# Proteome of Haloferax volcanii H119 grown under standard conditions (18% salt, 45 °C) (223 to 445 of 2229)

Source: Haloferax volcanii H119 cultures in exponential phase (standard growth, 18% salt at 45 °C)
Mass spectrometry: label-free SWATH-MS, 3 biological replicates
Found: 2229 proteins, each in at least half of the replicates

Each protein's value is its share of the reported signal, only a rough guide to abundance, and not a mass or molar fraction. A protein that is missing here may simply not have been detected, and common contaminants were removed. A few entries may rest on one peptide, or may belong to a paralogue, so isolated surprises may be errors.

arf1, peptide chain release factor aRF-1 | 0.11%
HVO_1041, beta-lactamase domain protein | 0.11%
tif2Bd, translation initiation factor aIF-2B delta subunit | 0.11%
ndh1, probable NADH dehydrogenase | 0.11%
pheT, phenylalanine--tRNA ligase beta subunit | 0.11%
guaB1, inosine-5'-monophosphate dehydrogenase | 0.11%
HVO_0832, alpha/beta hydrolase fold protein | 0.11%
serA3, D-3-phosphoglycerate dehydrogenase | 0.11%
aceB2, malate synthase | 0.11%
HVO_0407, Uncharacterized protein | 0.11%
HVO_2759, peptidase M42 family protein | 0.11%
rpl18e, 50S ribosomal protein L18e | 0.11%
vacB, homolog to ribonuclease R | 0.11%
hemB, porphobilinogen synthase | 0.11%
chlID, ATP-dependent cobaltochelatase subunit ChlID | 0.1%
HVO_1022, NamA family oxidoreductase | 0.1%
cbiC, cobalt-precorrin-8 methylmutase | 0.1%
ppc, phosphoenolpyruvate carboxylase | 0.1%
gatA, aspartyl/glutamyl-tRNA(Asn/Gln) amidotransferase subunit A | 0.1%
uvrD, repair helicase UvrD | 0.1%
HVO_0914, glyoxalase domain protein | 0.1%
HVO_1560, UPF0212 family protein | 0.1%
nadE, NAD synthase, ammonia-dependent | 0.099%
bcp1, homolog to peroxiredoxin | 0.099%
hutH, histidine ammonia-lyase | 0.099%
pdxS, pyridoxal 5'-phosphate synthase subunit PdxS | 0.099%
hmgB, Hydroxymethylglutaryl-CoA synthase | 0.098%
tsgA3, ABC-type transport system periplasmic substrate-binding protein (probable substrate sugar) | 0.098%
ribH, 6,7-dimethyl-8-ribityllumazine synthase | 0.098%
aglB, Dolichyl-monophosphooligosaccharide--protein glycotransferase AglB | 0.098%
pcnA, DNA polymerase sliding clamp | 0.097%
39 | 0.097%
gdhA1, glutamate dehydrogenase (NAD) | 0.096%
HVO_2091, pyridoxal phosphate-dependent aminotransferase | 0.096%
HVO_0508, Uncharacterized protein | 0.096%
HVO_1134, DUF7527 domain-containing protein | 0.096%
leuS, leucine--tRNA ligase | 0.096%
ftsZ2, Cell division protein FtsZ 2 | 0.095%
lsm, RNA-binding protein Lsm | 0.094%
HVO_0196, DUF1931 domain protein | 0.093%
uvrA, UvrABC system protein A | 0.093%
pmm4, phosphohexomutase (phosphoglucomutase / phosphomannomutase) | 0.092%
HVO_1164, HD family hydrolase | 0.092%
HVO_1395, M20 family amidohydrolase (homolog to indole-3-acetyl-aspartate hydrolase) | 0.092%
cas6, CRISPR-associated endoribonuclease Cas6 | 0.091%
cysK1, cysteine synthase | 0.09%
HVO_0743, probable phosphodiesterase | 0.09%
HVO_2239, UspA domain protein | 0.09%
menB, 1,4-dihydroxy-2-naphthoyl-CoA synthase | 0.09%
pmm3, phosphohexomutase (phosphoglucomutase / phosphomannomutase) | 0.089%
HVO_0884, probable oxidoreductase (aldo-keto reductase family protein) | 0.089%
cbaB, ba3-type terminal oxidase subunit II | 0.088%
ftsZ1, Cell division protein FtsZ 1 | 0.088%
HVO_1973, Uncharacterized protein | 0.088%
gdhA2, glutamate dehydrogenase (NADP) | 0.088%
HVO_0424, ABC-type transport system ATP-binding protein | 0.087%
psmA1, Proteasome subunit alpha 1 | 0.087%
ltaE, threonine aldolase | 0.087%
pus10, tRNA pseudouridine synthase Pus10 | 0.087%
rpl42e, 50S ribosomal protein L42e | 0.086%
rpap3, rpa-associated protein | 0.085%
cbiA, cobyrinate a,c-diamide synthase | 0.085%
hisC, Histidinol-phosphate aminotransferase | 0.084%
lon, ATP-dependent protease Lon | 0.084%
aroB, 3-dehydroquinate synthase, type II | 0.083%
apt2, purine phosphoribosyltransferase (adenine phosphoribosyltransferase, xanthine-guanine phosphoribosyltransferase) | 0.083%
dppD1, ABC-type transport system ATP-binding protein (probable substrate dipeptide/oligopeptide) | 0.083%
cdc48c, AAA-type ATPase (CDC48 subfamily) | 0.082%
metE1, 5-methyltetrahydropteroyltriglutamate--homocysteine S-methyltransferase (methionine synthase II) | 0.082%
pgi, glucose-6-phosphate isomerase | 0.081%
HVO_0476, UCP015877 family protein | 0.08%
HVO_0028, Uncharacterized protein | 0.08%
lysS, lysine--tRNA ligase | 0.079%
HVO_1309, peptidase M24 family protein (homolog to Xaa-Pro dipeptidase) | 0.078%
HVO_2347, DUF7124 domain-containing protein | 0.078%
HVO_B0070, pyridoxal phosphate-dependent aminotransferase | 0.078%
oadhA4, probable branched-chain amino acid dehydrogenase E1 component alpha subunit | 0.078%
ywaD1, probable M28 family peptidase (homolog to aminopeptidase YwaD) | 0.077%
ppsA, phosphoenolpyruvate synthase | 0.077%
engB, probable GTP-binding protein EngB | 0.077%
moxR3, AAA-type ATPase (MoxR subfamily) | 0.077%
trpB, Tryptophan synthase beta chain | 0.077%
HVO_1175, DUF2110 family protein | 0.076%
trpD2, probable phosphoribosyltransferase (homolog to anthranilate phosphoribosyltransferase) | 0.076%
rpl15e, 50S ribosomal protein L15e | 0.075%
mutS1b, DNA mismatch repair protein MutS | 0.074%
graD1, sugar nucleotidyltransferase | 0.074%
pyrH, uridylate kinase | 0.074%
acaB2, acetyl-CoA C-acetyltransferase catalytic subunit | 0.074%
valS, valine--tRNA ligase | 0.074%
qor1, NADPH:quinone reductase | 0.074%
HVO_2127, M20 family amidohydrolase (homolog to indole-3-acetyl-aspartate hydrolase) | 0.074%
HVO_0889, FAD-dependent oxidoreductase | 0.074%
fadA1, enoyl-CoA hydratase | 0.074%
nirA1, probable sulfite/nitrite reductase (ferredoxin) | 0.073%
hel308a, ATP-dependent DNA helicase Hel308a | 0.073%
rpap1, rpa-associated protein | 0.073%
suhB2, probable inositol-1(or 4)-monophosphatase / fructose-1,6-bisphosphatase, archaeal-type | 0.073%
kdgK1, 2-dehydro-3-deoxygluconokinase/2-dehydro-3-deoxygalactonokinase | 0.072%
rad50, DNA double-strand break repair Rad50 ATPase | 0.072%
tgtA, tRNA-guanine(15) transglycosylase | 0.071%
HVO_0017, ATPase involved in flagella biogenesis | 0.071%
gatD, glutamyl-tRNA(Gln) amidotransferase subunit D | 0.071%
dppF1, ABC-type transport system ATP-binding protein (probable substrate dipeptide/oligopeptide) | 0.071%
HVO_2448, probable oxidoreductase (aldo-keto reductase family protein) | 0.071%
cetZ5, Tubulin-like protein CetZ5 | 0.071%
dgoD1, D-galactonate dehydratase | 0.071%
HVO_2070, Alpha-galactosidase NEW3 domain-containing protein | 0.07%
HVO_1073, ThiJ/PfpI domain protein | 0.07%
aglF, UTP--glucose-1-phosphate uridylyltransferase AglF | 0.07%
spt5, transcription elongation factor Spt5 | 0.07%
HVO_2018, Uncharacterized protein | 0.069%
secF, Protein-export membrane protein SecF | 0.069%
rocF, arginase | 0.069%
cobT, nicotinate-nucleotide-dimethylbenzimidazole phosphoribosyltransferase | 0.069%
HVO_0397, homolog to glycine cleavage system protein T | 0.069%
qor3, NADPH:quinone reductase | 0.069%
tsgA11, ABC-type transport system periplasmic substrate-binding protein (probable substrate sugar) | 0.069%
tif5A, translation initiation factor aIF-5A | 0.068%
dph6, diphthamide biosynthesis protein Dph6 | 0.068%
HVO_A0021, Transcriptional coactivator p15 (PC4) C-terminal domain-containing protein | 0.068%
HVO_2519, DUF7115 domain-containing protein | 0.068%
HVO_B0053, DUF3209 family protein | 0.068%
trxB5, oxidoreductase (homolog to thioredoxin-disulfide reductase) | 0.067%
aglP, Hexuronic acid methyltransferase AglP | 0.067%
trxB3, thioredoxin-disulfide reductase | 0.067%
HVO_A0458, ParA domain protein | 0.067%
tdk, thymidine kinase | 0.067%
HVO_1265, Lrp/AsnC family transcription regulator | 0.067%
rpl18, Large ribosomal subunit protein uL18 | 0.067%
sufC, Fe-S cluster assembly ATPase SufC | 0.067%
acd5, acyl-CoA dehydrogenase | 0.065%
hemL, glutamate-1-semialdehyde 2,1-aminomutase | 0.065%
HVO_0431, HAD superfamily hydrolase | 0.065%
HVO_2225, AstE family protein | 0.065%
gyrB, DNA gyrase subunit B | 0.064%
dppA11, ABC-type transport system periplasmic substrate-binding protein (probable substrate dipeptide/oligopeptide) | 0.064%
rpoB1, DNA-directed RNA polymerase subunit B' | 0.064%
HVO_2661, aminotransferase class V (serine--pyruvate aminotransferase / alanine--glyoxylate aminotransferase) | 0.064%
proB, glutamate 5-kinase | 0.063%
thrC2, threonine synthase | 0.063%
mc1B, nonhistone chromosomal protein | 0.063%
HVO_A0133, Uncharacterized protein | 0.063%
trpF, N-(5'-phosphoribosyl)anthranilate isomerase | 0.063%
sirA, uroporphyrin-III C-methyltransferase | 0.063%
HVO_2435, peptidase M24 family protein | 0.063%
HVO_1874, probable oxidoreductase (aldo-keto reductase family protein) | 0.063%
hutI, imidazolonepropionase | 0.063%
dacZ, Diadenylate cyclase | 0.062%
ddh, 2-D-hydroxyacid dehydrogenase | 0.062%
HVO_2916, probable oxidoreductase (short-chain dehydrogenase family) | 0.062%
HVO_1391, NUDIX family hydrolase | 0.061%
HVO_0071, Uncharacterized protein | 0.061%
HVO_2793, Glycosyltransferase domain protein | 0.061%
iucC, siderophore biosynthesis protein IucC | 0.061%
pncB, nicotinate phosphoribosyltransferase | 0.061%
phoU1, PhoU domain protein | 0.061%
dph5, diphthine synthase | 0.061%
HVO_2371, DUF7993 domain-containing protein | 0.061%
HVO_1209, HTH domain protein | 0.061%
HVO_1888, Putative ABC transporter anion-binding protein HVO_1888 | 0.061%
suhB1, probable inositol-1(or 4)-monophosphatase / fructose-1,6-bisphosphatase, archaeal-type | 0.061%
citZ, Citrate synthase | 0.061%
HVO_A0118, PadR family transcription regulator | 0.06%
srp54, Signal recognition particle 54 kDa protein | 0.06%
arcS, Archaeosine synthase | 0.06%
ala, alanine dehydrogenase | 0.06%
hsp20D, Hsp20-type molecular chaperone | 0.06%
HVO_1759, ABC-type transport system permease protein | 0.06%
tsgA12, ABC-type transport system periplasmic substrate-binding protein (probable substrate sugar) | 0.06%
ppiA, CYPL-type peptidylprolyl isomerase | 0.06%
nnrDE, bifunctional NAD(P)H-hydrate repair enzyme Nnr | 0.06%
trkA2, TrkA domain protein | 0.06%
HVO_1079, homolog to sulfate adenylyltransferase small subunit | 0.059%
ptfA, PTS system fructose-specific EIIA component | 0.059%
hisD, histidinol dehydrogenase | 0.059%
trpS2, tryptophan--tRNA ligase | 0.059%
nuoB, NADH dehydrogenase-like complex subunit B | 0.059%
ahcY, adenosylhomocysteinase | 0.059%
argB, acetylglutamate kinase | 0.059%
HVO_1699, pyridoxal phosphate-dependent aminotransferase (homolog to histidinol-phosphate aminotransferase / aspartate aminotransferase) | 0.058%
HVO_1187, START domain protein | 0.058%
HVO_2665, HpcH/HpaI aldolase family protein | 0.058%
HVO_2010, homolog to phage PhiH1 repressor protein | 0.058%
HVO_B0154, receiver/sensor box histidine kinase | 0.058%
pstB1, ABC-type transport system ATP-binding protein (probable substrate phosphate) | 0.057%
acd2, acyl-CoA dehydrogenase | 0.057%
HVO_1198, UspA domain protein | 0.057%
etfA1, electron transfer flavoprotein alpha subunit | 0.057%
HVO_1820, UspA domain protein | 0.057%
rpa2, replication protein A | 0.057%
rpiA, ribose-5-phosphate isomerase | 0.057%
atpD1, A-type ATP synthase subunit D | 0.057%
HVO_0240, Lrp/AsnC family transcription regulator | 0.057%
pheA, prephenate dehydratase | 0.057%
mtfK1, FKBP-type peptidylprolyl isomerase | 0.056%
hyuA2, N-methylhydantoinase (ATP-hydrolyzing) A | 0.056%
HVO_2365, nitroreductase family protein | 0.056%
endA, tRNA-splicing endonuclease | 0.056%
kdgA1, 2-dehydro-3-deoxy-phosphogluconate aldolase, bacterial-type | 0.056%
cmk, cytidylate kinase | 0.056%
HVO_A0266, IclR family transcription regulator | 0.055%
adh2, oxidoreductase (homolog to zinc-containing alcohol dehydrogenase) | 0.055%
gltS, glutamate--tRNA(Glu/Gln) ligase | 0.055%
HVO_1559, HTH/CBS domain protein | 0.055%
HVO_1037, Uncharacterized protein | 0.055%
HVO_1823, UspA domain protein | 0.055%
hyuB2, N-methylhydantoinase (ATP-hydrolyzing) B | 0.055%
HVO_2708, YfiH family protein | 0.055%
gptA2, probable phosphoribosyltransferase | 0.054%
acd1, glutaryl-CoA dehydrogenase | 0.054%
HVO_B0117, Uncharacterized protein | 0.054%
mtaD, 5-methylthioadenosine/S-adenosylhomocysteine deaminase | 0.054%
hts, thymidylate synthase | 0.054%
HVO_0867, HD family hydrolase | 0.054%
HVO_1870, M50 family metalloprotease | 0.053%
korB, oxoglutarate--ferredoxin oxidoreductase beta subunit | 0.053%
aspC1, pyridoxal phosphate-dependent aminotransferase (probable aspartate aminotransferase) | 0.053%
dph2, S-adenosyl-L-methionine:L-histidine 3-amino-3-carboxypropyltransferase | 0.053%
HVO_1869, Uncharacterized protein | 0.053%
HVO_B0144, ABC-type transport system periplasmic substrate-binding protein | 0.053%
rfcC, replication factor C small subunit | 0.053%
mgsA, methylglyoxal synthase | 0.053%